Itpa – Inosine triphosphate pyrophosphatase in Mus musculus [Q9D892] (entries 1 to 191 of 383)

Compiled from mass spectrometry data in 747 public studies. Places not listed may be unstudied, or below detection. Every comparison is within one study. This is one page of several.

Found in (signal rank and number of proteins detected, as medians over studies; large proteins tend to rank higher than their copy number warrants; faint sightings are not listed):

spermatocytes  no. 400 of 7000 (1 study)
round spermatids  no. 430 of 6100 (2 studies, 280 to 570)
embryonic cerebral cortex  no. 440 of 6200 (2 studies, 300 to 570)
midbrain  no. 490 of 5100 (1 study)
pancreatic epithelial cells  no. 560 of 5400 (1 study)
small cell lung cancer cells  no. 600 of 5700 (1 study)
muscle-tendon junction  no. 470 of 3400 (1 study)
testis  no. 560 of 4800 (10 studies, middle half 460 to 600)
cancer-associated fibroblasts  no. 610 of 5500 (1 study)
neocortex  no. 590 of 5100 (1 study)
morula  no. 540 of 4300 (2 studies, 80 to 1000)
pluripotent stem cells  no. 720 of 7000 (1 study)
lens fiber cells  no. 490 of 2300 (1 study)
frontal cortex  no. 660 of 4200 (3 studies, 490 to 1300)
tendon  no. 620 of 3600 (1 study)
striatum  no. 720 of 4700 (11 studies, middle half 650 to 900)
femur  no. 840 of 6200 (1 study)
forearm bone  no. 850 of 6400 (1 study)
thymus  no. 940 of 7800 (3 studies, 890 to 1400)
mini-oocytes  no. 830 of 6000 (1 study)
CGR8 cells  no. 850 of 6000 (1 study)
prefrontal cortex  no. 820 of 5600 (4 studies, 710 to 2100)
renal proximal tubule cells  no. 500 of 2000 (1 study)
pancreatic cancer organoids  no. 830 of 5100 (1 study)
pelvis  no. 920 of 6100 (1 study)
activated splenocytes  no. 840 of 5000 (1 study)
iKras PDAC cells  no. 850 of 5100 (1 study)
IMG microglial cells  no. 1100 of 7700 (2 studies, 790 to 1300)
pancreatic islets  no. 930 of 5700 (6 studies, 810 to 1300)
embryo head  no. 1100 of 7400 (1 study)
right ventricle  no. 880 of 4800 (4 studies, 140 to 1000)
cortical neurons  no. 890 of 4900 (9 studies, middle half 850 to 1200)
peripheral nerve  no. 700 of 2900 (1 study)
gonadal adipose tissue  no. 1000 of 6400 (1 study)
kidney glomerulus  no. 1200 of 8800 (1 study)
bone marrow pro/pre-B cells  no. 840 of 4200 (1 study)
blood progenitor cells  no. 1200 of 8300 (1 study)
calvarial osteoblasts  no. 920 of 4800 (1 study)
BV-2 cells  no. 1000 of 6000 (5 studies, 640 to 1300)
reticulocytes  no. 600 of 2000 (1 study)
spinal cord neural stem cells  no. 1000 of 5400 (1 study)
pre-B cells  no. 750 of 3000 (2 studies, 670 to 830)
olfactory bulb  no. 830 of 3600 (3 studies, 780 to 850)
neural retina  no. 1100 of 6200 (2 studies)
spinal cord  no. 790 of 3300 (5 studies, 540 to 1700)
brain  no. 950 of 4700 (44 studies, middle half 760 to 1700)
cortex  no. 910 of 4200 (3 studies, 880 to 1100)
retinal progenitor cells  no. 970 of 4700 (1 study)
left ventricle  no. 970 of 4700 (6 studies, 83 to 1200)
immortalized macrophages  no. 830 of 3400 (2 studies, 610 to 1000)
retina  no. 870 of 3800 (14 studies, middle half 650 to 1100)
large intestine  no. 1200 of 7300 (1 study)
B16-F10 cells  no. 1200 of 7400 (1 study)
rectus femoris muscle  no. 740 of 2700 (1 study)
Hoxb8-derived macrophages  no. 1000 of 5100 (2 studies, 850 to 1200)
preCFU-E bone marrow progenitors  no. 960 of 4400 (1 study)
lung neutrophils  no. 940 of 4200 (1 study)
subcutaneous white adipose tissue  no. 1100 of 6100 (3 studies, 700 to 1200)
hypothalamus  no. 930 of 3900 (9 studies, middle half 830 to 1100)
mast cells  no. 1200 of 6600 (1 study)
Hepa 1-6 cells  no. 1200 of 6100 (2 studies, 660 to 1700)
pancreas  no. 1200 of 7000 (3 studies, 870 to 2300)
muscle  no. 880 of 3500 (2 studies, 850 to 920)
hippocampus  no. 980 of 4200 (43 studies, middle half 760 to 1300)
intestinal crypts  no. 960 of 4100 (1 study)
heart left ventricle  no. 810 of 2900 (7 studies, 640 to 2500)
ovary  no. 1300 of 6900 (2 studies, 870 to 1600)
hematopoietic progenitor cells  no. 1200 of 6600 (1 study)
γδT17 cells  no. 1200 of 6100 (1 study)
preMegE bone marrow progenitors  no. 1000 of 4200 (1 study)
Hoxb8 progenitor cells  no. 1100 of 4800 (1 study)
fetal liver HSPCs  no. 940 of 3800 (1 study)
forebrain  no. 1100 of 4700 (2 studies, 650 to 1500)
lens  no. 860 of 3100 (2 studies, 740 to 970)
head  no. 1200 of 5800 (1 study)
embryonic stem cells  no. 1100 of 4900 (26 studies, middle half 850 to 1500)
cultured microglia  no. 1300 of 7000 (1 study)
ML-1 cells  no. 1300 of 7000 (1 study)
soleus muscle  no. 1000 of 4200 (7 studies, 630 to 1100)
corpus callosum  no. 1100 of 5100 (2 studies, 640 to 1600)
CD4+ T cells  no. 1300 of 6600 (8 studies, middle half 1000 to 2200)
cerebral cortex  no. 1100 of 5000 (13 studies, middle half 850 to 1200)
alveolar macrophages  no. 1000 of 4000 (1 study)
brainstem  no. 1100 of 5000 (2 studies, 800 to 1500)
cortical neurons (Mus musculus with West Nile virus)  no. 1100 of 4800 (1 study)
LSK hematopoietic stem and progenitor cells  no. 640 of 1500 (1 study)
RAW264.7 cells  no. 1200 of 5100 (4 studies, 760 to 1400)
spermatogonia  no. 1300 of 5900 (2 studies, 920 to 1600)
CD8+ T cells  no. 1300 of 6500 (14 studies, middle half 830 to 1700)
primary neurons  no. 1600 of 9200 (1 study)
natural killer cells  no. 1100 of 4600 (2 studies, 1000 to 1200)
MII oocytes  no. 1200 of 5200 (3 studies, 1100 to 2000)
mammary tumor cells  no. 870 of 2800 (2 studies, 730 to 1000)
tibialis anterior muscle  no. 740 of 2000 (3 studies, 700 to 1400)
motor cortex  no. 760 of 2100 (1 study)
pancreatic cancer cells  no. 1400 of 7100 (1 study)
cytotoxic T cells  no. 1400 of 6600 (5 studies, 980 to 1900)
neural progenitor cells  no. 1200 of 4600 (2 studies, 860 to 1400)
peritoneal macrophages  no. 1400 of 6800 (1 study)
caudate putamen  no. 650 of 1500 (1 study)
small intestine  no. 1300 of 6000 (2 studies, 1200 to 1400)
cortical cultures  no. 1100 of 4200 (1 study)
MutuDC cells  no. 1400 of 6400 (1 study)
calvaria  no. 1200 of 4600 (1 study)
medial prefrontal cortex  no. 850 of 2400 (1 study)
adipose tissue  no. 1400 of 6500 (1 study)
suprachiasmatic nucleus  no. 670 of 1500 (1 study)
spleen  no. 1400 of 6300 (12 studies, middle half 1000 to 1600)
extensor digitorum longus muscle  no. 1000 of 3400 (2 studies, 960 to 1100)
sciatic nerve  no. 1300 of 5500 (6 studies, 750 to 1600)
pancreatic beta cells  no. 920 of 2700 (2 studies, 350 to 1500)
neural stem cells  no. 1100 of 3600 (4 studies, 900 to 1700)
C2C12 cells  no. 1400 of 6100 (2 studies, 1300 to 1500)
muscle stem cells  no. 1400 of 5900 (2 studies, 1100 to 1600)
lung fibroblasts  no. 1500 of 7100 (1 study)
thoracic aorta  no. 1600 of 7900 (1 study)
primary hepatocytes  no. 1300 of 4900 (2 studies, 940 to 1600)
oocytes and preimplantation embryos  no. 930 of 2600 (1 study)
jejunum  no. 1300 of 5400 (3 studies, 1300 to 1800)
paw skin  no. 1500 of 6900 (2 studies, 1400 to 1600)
epididymal white adipose tissue  no. 1300 of 4800 (5 studies, 620 to 1700)
spinal cord stem cell cultures  no. 1300 of 4900 (1 study)
CT26 cells  no. 850 of 2100 (1 study)
4-cell embryo  no. 1100 of 3600 (2 studies, 1000 to 1200)
reprogrammed hepatocytes  no. 1200 of 3800 (1 study)
bEnd.3 cells  no. 1400 of 5300 (2 studies, 990 to 1700)
LM3 cells  no. 1400 of 5800 (1 study)
hepatoma cells  no. 1700 of 8600 (1 study)
marginal zone B cells  no. 1300 of 4900 (1 study)
splenic marginal zone B cells  no. 1300 of 4900 (1 study)
pericytes  no. 1300 of 5000 (1 study)
lung  no. 1400 of 5700 (18 studies, middle half 1200 to 2000)
cecum  no. 1200 of 4200 (1 study)
cochlea  no. 690 of 1300 (1 study)
embryo  no. 1400 of 5400 (2 studies, 1300 to 1500)
blastocyst  no. 1300 of 4300 (4 studies, 610 to 1500)
Neuro-2a cells  no. 1600 of 6900 (3 studies, 620 to 3400)
gastrocnemius muscle  no. 1100 of 3400 (5 studies, 360 to 1600)
CLU177 cells  no. 1200 of 4100 (1 study)
spleen T cells  no. 1100 of 3300 (1 study)
dentate gyrus granule cell layer  no. 1200 of 3700 (1 study)
late 2-cell embryo  no. 1400 of 5200 (2 studies, 1100 to 1700)
cortical cultures (Mus musculus with Human alphaherpesvirus 1)  no. 1200 of 4100 (1 study)
activated B cells  no. 1700 of 7800 (2 studies, 1600 to 1800)
oocytes  no. 1200 of 3700 (3 studies, 450 to 1200)
hippocampal neurons  no. 1700 of 7300 (2 studies, 630 to 2700)
blood plasma  no. 970 of 2400 (1 study)
lung tumor  no. 1400 of 5000 (2 studies, 1100 to 1700)
heart  no. 1200 of 3700 (29 studies, middle half 950 to 1700)
BMA3.1A7 cells  no. 1500 of 5500 (1 study)
kidney  no. 1400 of 5100 (25 studies, middle half 1200 to 1800)
Pfa1 cells  no. 1300 of 4100 (1 study)
cortico-hippocampal neurons  no. 1200 of 3800 (1 study)
cerebellum  no. 1400 of 4500 (10 studies, middle half 1100 to 1400)
quadriceps muscle  no. 1100 of 3100 (3 studies, 690 to 1300)
brown adipose tissue  no. 1300 of 3800 (12 studies, middle half 1000 to 1600)
distal colon  no. 1600 of 6000 (1 study)
bone marrow  no. 1600 of 6200 (3 studies, 890 to 1900)
primary myoblasts  no. 1500 of 5000 (2 studies, 950 to 2000)
embryonic fibroblasts  no. 1500 of 5000 (25 studies, middle half 1400 to 1700)
thalamus  no. 1500 of 5200 (2 studies, 820 to 2200)
visceral adipose tissue  no. 1700 of 6300 (2 studies, 780 to 2500)
full-grown oocytes  no. 1200 of 3200 (2 studies, 1000 to 1300)
medial forebrain bundle  no. 800 of 1500 (1 study)
intestine  no. 1800 of 7600 (3 studies, 1800 to 1900)
ventral mesencephalon  no. 800 of 1500 (1 study)
neuroblastoma tumor  no. 1900 of 8200 (2 studies, 1800 to 2000)
macrophages  no. 1600 of 5500 (2 studies, 880 to 2300)
liver  no. 1500 of 4800 (83 studies, middle half 1200 to 1900)
skeletal muscle  no. 1200 of 3300 (15 studies, middle half 950 to 1400)
C2C12 myotubes  no. 1300 of 3700 (4 studies, 940 to 2500)
intestinal organoids  no. 1400 of 4600 (3 studies, 1400 to 1700)
AML12 cells  no. 1400 of 4100 (3 studies, 1300 to 1400)
8-cell embryo  no. 1300 of 3900 (2 studies, 1200 to 1500)
MPC3 cells  no. 1100 of 2500 (1 study)
AML cells  no. 1600 of 5600 (1 study)
gastruloids  no. 1500 of 5000 (1 study)
late 1-cell embryo  no. 1600 of 5200 (2 studies, 1100 to 2000)
dentate gyrus  no. 1300 of 3800 (2 studies, 1000 to 1600)
proximal colon  no. 1700 of 5900 (1 study)
glomerulus  no. 1600 of 5100 (4 studies, 740 to 2200)
colonic mucus  no. 850 of 1500 (1 study)
subcutaneous adipose tissue  no. 1700 of 6200 (2 studies, 780 to 2700)
kidney tubules  no. 1700 of 6100 (2 studies)
lineage-negative bone marrow cells  no. 1400 of 4000 (1 study)
dorsal root ganglion  no. 2000 of 7900 (3 studies, 1700 to 2000)
stomach  no. 1900 of 7700 (3 studies, 1400 to 2400)
cardiac outflow tract  no. 1800 of 6200 (1 study)
colon  no. 1300 of 3300 (12 studies, middle half 1100 to 1600)
granulosa cells  no. 1300 of 3200 (1 study)
cultured hippocampal neurons  no. 1500 of 4400 (1 study)